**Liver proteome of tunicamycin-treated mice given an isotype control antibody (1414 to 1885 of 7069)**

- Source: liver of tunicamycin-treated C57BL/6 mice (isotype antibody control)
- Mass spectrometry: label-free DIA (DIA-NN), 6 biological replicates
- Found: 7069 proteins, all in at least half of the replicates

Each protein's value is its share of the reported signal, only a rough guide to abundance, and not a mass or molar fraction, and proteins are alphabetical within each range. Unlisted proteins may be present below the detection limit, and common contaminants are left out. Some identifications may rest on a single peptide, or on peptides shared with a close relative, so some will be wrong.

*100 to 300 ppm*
symbol,accession
Apoa4,P06728
Asah1,Q9WV54
Btf3l4,Q9CQH7
Carhsp1,Q9CR86
Dcaf11,Q91VU6
Eif1/Eif1b,P48024
Faah,O08914
Gnai1/Gnai2/Gnat2/…,B2RSH2
Lipa,Q9Z0M5
Lmnb1/Lmnb2/Lmna,P14733
Mcee,Q9D1I5
Nefl/Vim/Des,P08551
Pdgfd,Q925I7
Rpl37,Q9D823
Scamp3,O35609
Snx5,Q9D8U8
Timm50,Q9D880

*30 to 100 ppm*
gene,protein id
A1cf,Q5YD48
Aarsd1,Q3THG9
Abcb7,Q61102
Abcf2,Q99LE6
Abhd11,Q8K4F5
Acot4/Acot3,Q8BWN8
Acp6,Q8BP40
Acta2/Actg2/Actc1,P62737
Actn1,Q7TPR4
Actr1a/Actr1b,P61164
Actr3b/Actr3,Q641P0
Acyp1,P56376
Adprs,Q8CG72
Adsl,P54822
Afg3l2,Q8JZQ2
Agpat3,Q9D517
Aimp2,Q8R010
Aldh18a1,Q9Z110
Alyref,O08583
Amt,Q8CFA2
Anpep,P97449
Anxa11,P97384
Aox1,O54754
Ap1g1,P22892
Ap1s1,P61967
Api5,O35841
Apip,Q9WVQ5
Apmap,Q9D7N9
Apob,E9Q414
Arid1b,E9Q4N7
Arl6ip5,Q8R5J9
Arl8a/Arl8b,Q8VEH3
Arpc1a,Q9R0Q6
Arpp19/Ensa,P56212
Arsb,P50429
Aspscr1,Q8VBT9
Atg3,Q9CPX6
Atg7,Q9D906
Atl2,Q6PA06
Atl3,Q91YH5
Atp11c,Q9QZW0
Atp1a2/Atp1a1,Q6PIE5
Atp1b3,P97370
Atp5if1,O35143
Atp6v0d1,P51863
Atp6v1e1,P50518
Atp6v1g1,Q9CR51
Bax,Q07813
Bclaf1,Q8K019
Blvra,Q9CY64
Bola1,Q9D8S9
Bola2,Q8BGS2
Btf3,Q64152
Bub3,Q9WVA3
Bzw1,Q9CQC6
C4b,P01029
C8a,Q8K182
Ca1,P13634
Cacybp,Q9CXW3
Capn2,O08529
Capns1,O88456
Cast,P51125
Ccdc124,Q9D8X2
Ccdc47,Q9D024
Cct6b,Q61390
Cdipt,Q8VDP6
Cdk5rap2,Q8K389
Cfh,P06909
Cfi,Q61129
Chmp2a,Q9DB34
Chmp4b,Q9D8B3
Chp1,P61022
Chpt1,Q8C025
Cisd3,B1AR13
Ckb,Q04447
Clint1,Q99KN9
Cmah,Q61419
Cnn3,Q9DAW9
Cobll1,Q3UMF0
Cops2,P61202
Cops3,O88543
Cops4,O88544
Coq6,Q8R1S0
Coq8a,Q60936
Coro1c,Q9WUM4
Cotl1,Q9CQI6
Cox20,Q9D7J4
Cpn2,Q9DBB9
Cpne1,Q8C166
Cpne3,Q8BT60
Crk,Q64010
Csnk2a2,O54833
Csnk2b,P67871
Ctnnd1,P30999
Ctsc,P97821
Cul2,Q9D4H8
Cyp4a12a,Q91WL5
Cyp4f14,Q9EP75
Cyp8b1,O88962
Dap3,Q9ER88
Dcps,Q9DAR7
Dctn2,Q99KJ8
Ddrgk1,Q80WW9
Ddx6,P54823
Denr,Q9CQJ6
Derl2/Derl3,Q8BNI4
Dhcr24,Q8VCH6
Dhrs11,Q3U0B3
Dhx15,O35286
Dhx8/Dhx15,A2A4P0
Dnaja1,P63037
Dnm1l,Q8K1M6
Dnm2,P39054
Dnmt1,P13864
Dpm1,O70152
Dpysl2,O08553
Drg1,P32233
Dync1h1,Q9JHU4
Dync1i2,O88487
Dynll1/Dynll2,P63168
Dynlrb1,P62627
Edf1,Q9JMG1
Eef1e1,Q9D1M4
Eefsec,Q9JHW4
Ehd1,Q9WVK4
Eif2a,Q8BJW6
Eif2b4,Q61749
Eif3k,Q9DBZ5
Eif3m,Q99JX4
Eif4g2,Q62448
Eloc,P83940
Elovl2,Q9JLJ4
Elp3,Q9CZX0
Eno3,P21550
Eps15l1,Q60902
Eps8l2,Q99K30
Erh,P84089
Ewsr1,Q61545
Ezh2,Q61188
F2,P19221
Fabp4,P04117
Fads1,Q920L1
Faf2,Q3TDN2
FAM120A,Q6A0A9
Fbll1,Q80WS3
Fdxr,Q61578
Fermt2,Q8CIB5
Fkbp5,Q64378
Fkbp8,O35465
Flna,Q8BTM8
Fubp1,Q91WJ8
Fxyd1,Q9Z239
G3bp2,P97379
G6pdx,Q00612
Gaa,P70699
Gadd45gip1,Q9CR59
Galt,Q03249
Gba1,P17439
Gcsh,Q91WK5
Gfm1,Q8K0D5
Gmds,Q8K0C9
Gnas,P63094
Gng12,Q9DAS9
Gpd1l,Q3ULJ0
Gphn,Q8BUV3
Gps1,Q99LD4
Grb2,Q60631
Grin2b,Q01097
Gsdmd,Q9D8T2
Gstm5,P48774
Gusb,P12265
Gyg1,Q9R062
H1-1,P43275
Hacd2,Q9D3B1
Hacd3,Q8K2C9
Hdhd2,Q3UGR5
Herpud1,Q9JJK5
Hnrnpa0,Q9CX86
Hnrnpdl,Q9Z130
Hnrnph2,P70333
Hnrnpul2,Q00PI9
Hp,Q61646
Hsd17b6,Q9R092
Hsd17b7,O88736
Hspa1b/Hspa1a,P17879
Hykk,Q5U5V2
Idh3g,P70404
Ighg1,P01868
Ighm,P01872
Igsf8,Q8R366
Iigp1,Q9QZ85
Ilk,O55222
Inhca,Q9DBD0
Ipo7,Q9EPL8
Irgm1,Q60766
Isoc2b,Q9DCC7
Ist1,Q9CX00
Itgb1,P09055
Itpa,Q9D892
Jagn1,Q5XKN4
Jpt2,Q6PGH2
Kgd4,Q9CQX8
Khdrbs1,Q60749
Knl1,Q66JQ7
Krtcap2,Q5RL79
L2hgdh,Q91YP0
Lamp1,P11438
Larp1,Q6ZQ58
Ldah,Q8BVA5
Lgals1,P16045
Lima1,Q9ERG0
Lin7c/Lin7a,O88952
Lmna,P48678
Lpp,Q8BFW7
Lrp1,Q91ZX7
Lrrk1,Q3UHC2
Lyplal1,Q3UFF7
M6pr,P24668
Macrod1,Q922B1
Man1a1,P45700
Man2b1,O09159
Manba,Q8K2I4
Mansc1,Q9CR33
Maoa,Q64133
Map4,P27546
Mapk1,P63085
Mars1,Q68FL6
Mavs,Q8VCF0
Mbd1,Q9Z2E2
Memo1,Q91VH6
Metap1,Q8BP48
Mia3,Q8BI84
Minar2,Q8C4X7
Mmab,Q9D273
Mpdu1,Q9R0Q9
Mrpl11,Q9CQF0
Mrpl28,Q9D1B9
Mrpl37,Q921S7
Mrpl39,Q9JKF7
Mrpl58,Q8R035
Mrps15,Q9DC71
Mrps16,Q9CPX7
Mrps23,Q8VE22
Mrps26,Q80ZS3
Mrps30,Q9D0G0
Mrps34,Q9JIK9
Mrrf,Q9D6S7
mt-Co3,P00416
mt-Nd2,P03893
Mtatp6,P00848
Mtco1,P00397
Mtpn,P62774
Mtx2,O88441
Mug2,P28666
Mvd,Q99JF5
Myo1a/Myo1b,O88329
Myo1b,P46735
Myo1c,Q9WTI7
Naa11/Naa10,Q3UX61
Naa15,Q80UM3
Naa50,Q6PGB6
Nap1l1/Nap1l4,P28656
Nap1l4,Q78ZA7
Nat8/Nat8f1,Q9JIY7
Nat8f5,Q9QXS8
Ncln,Q8VCM8
Ndufa3,Q9CQ91
Ndufb8,Q9D6J5
Ndufs6,P52503
Ndufv3,Q8BK30
Nedd4,P46935
Nfs1,Q9Z1J3
Nfu1,Q9QZ23
Nln,Q91YP2
Nme3,Q9WV85
Nmral1,Q8K2T1
Nomo1,Q6GQT9
Npepl1,Q6NSR8
Npepps,Q11011
Nploc4,P60670
Nrdc,Q8BHG1
Nsf,P46460
Nt5c,Q9JM14
Nudcd1,Q6PIP5
Nudcd2,Q9CQ48
Nudt12,Q9DCN1
Nudt19,P11930
Nutf2,P61971
Ociad2,Q9D8W7
Opa1,P58281
Opa3,Q505D7
Orm2/Orm1,P07361
Os9,Q8K2C7
Osbp,Q3B7Z2
Osbpl1a,Q91XL9
Oxsm,Q9D404
Pabpn1,Q8CCS6
Pacsin2,Q9WVE8
Pafah2,Q8VDG7
Paqr9,Q6TCG2
Pcbd2,Q9CZL5
Pcyox1,Q9CQF9
Pdcd5,P56812
Pde5a,Q8CG03
Pdzk1,Q9JIL4
Pex11a,Q9Z211
Pex14,Q9R0A0
Pex5,O09012
Pgm2,Q7TSV4
Pgrmc2,Q80UU9
Phyhd1,Q9DB26
Picalm,Q7M6Y3
Pik3ap1,Q9EQ32
Pir,Q9D711
Pla2g12b,Q99P27
Plbd1,Q8VCI0
Plin3,Q9DBG5
Pnpt1,Q8K1R3
Pola1,P33609
Poldip2,Q91VA6
Ppcs,Q8VDG5
Ppm1k,Q8BXN7
Ppp2ca,P63330
Ppt1,O88531
Ppt2,O35448
Prkaca/Prkacb,P05132
Prkar2a/Prkar2b,P12367
Prmt1,Q9JIF0
Prmt5,Q8CIG8
Prpf19,Q99KP6
Prps1,Q9D7G0
Prpsap1,Q9D0M1
Prpsap2/Prpsap1,Q8R574
Prrc1,Q3UPH1
Psme3,P61290
Psmf1,Q8BHL8
Psmg1,Q9JK23
Ptgr3,Q8BGC4
Ptrh2,Q8R2Y8
Pttg1,Q9CQJ7
Purb,O35295
Pxmp2,P42925
Pxmp4,Q9JJW0
Pym1,Q8CHP5
Q8WUR0,Q8WUR0
Rab5a,Q9CQD1
Rab5b,P61021
Rab8a,P55258
Rab9a,Q9R0M6
Rabggta,Q9JHK4
Rabl3,Q9D4V7
Rala/Ralb,P63321
Rbbp4/Rbbp7,Q60972
Rbbp9,O88851
Rbm46/A1cf/Rbm47,P86049
Rbpms,Q9WVB0
Rbpms2,Q8VC52
Rbx1,P62878
Rcc2,Q8BK67
Retsat,Q64FW2
Rexo2,Q9D8S4
Rpl22l1,Q9D7S7
Rps29,P62274
Rsu1,Q01730
Rtn3,Q9ES97
RTRAF,Q9CQE8
Ruvbl1,P60122
Ruvbl2,Q9WTM5
Samhd1,Q60710
Scrn3,Q3TMH2
Sdf2l1,Q9ESP1
Sdr39u1,Q5M8N4
Sec16a,E9QAT4
Sec23b,Q9D662
Selenos,Q9BCZ4
Sephs1,Q8BH69
Septin11/Septin6,Q8C1B7
Serping1,P97290
Sf1,Q64213
Sf3a3,Q9D554
Sf3b1,Q99NB9
Sf3b3,Q921M3
Sgta,Q8BJU0
Sh3bgrl3,Q91VW3
Sigmar1,O55242
Sirt5,Q8K2C6
Slc16a1,P53986
Slc25a45,Q8CFJ7
Slc35a3,Q8R1T4
Slc67a1,Q78KK3
Slco1a6/Slco1a1,Q99J94
Slirp,Q9D8T7
Smap1,Q91VZ6
Smarcd1/Smarcd3,Q61466
Snrpa1,P57784
Snrpd1,P62315
Sntb1,Q99L88
Soat2,O88908
Spryd4,Q91WK1
Sptbn1,Q62261
Sra1,Q80VJ2
Srp14,P16254
Srp54,P14576
Srp9,P49962
Srprb,P47758
Srrt,Q99MR6
Stard5,Q9EPQ7
Stat1,P42225
Sub1,P11031
Sugt1,Q9CX34
Sult2b1/Sult1d1,O35400
Syvn1,Q9DBY1
Tars3/Tars1,Q8BLY2
Tat,Q8QZR1
Tfam,P40630
Them4,Q3UUI3
Timm17b,Q9Z0V7
Timm44,O35857
Tm9sf4,Q8BH24
Tmbim6,Q9D2C7
Tmem109,Q3UBX0
Tmem258,P61166
Tmem33,Q9CR67
Tmpo,Q61029
Tor1aip2,Q8BYU6
Tpd52l2,Q9CYZ2
Trabd,Q99JY4
Tram1,Q91V04
Trim32,Q8CH72
Trmt112,Q9DCG9
Trnt1,Q8K1J6
Tsn,Q62348
Ttll12,Q3UDE2
Tubb4a,Q9D6F9
Uap1,Q91YN5
Uba5,Q8VE47
Ube2i,P63280
Ube2k,P61087
Ube2m,P61082
Ubxn4,Q8VCH8
Ufl1,Q8CCJ3
Uqcr11,Q9CPX8
Urod,P70697
Usp14,Q9JMA1
Usp9x,P70398
Vat1,Q62465
Vmp1,Q99KU0
Vps26b,Q8C0E2
Vps4b/Fignl1/Vps4a,P46467
Vtn,P29788
Wbp2,P97765
Wdr81,Q5ND34
Xpnpep1,Q6P1B1
Ythdf1/Ythdf3/Ythdf2,P59326
Znf207,Q9JMD0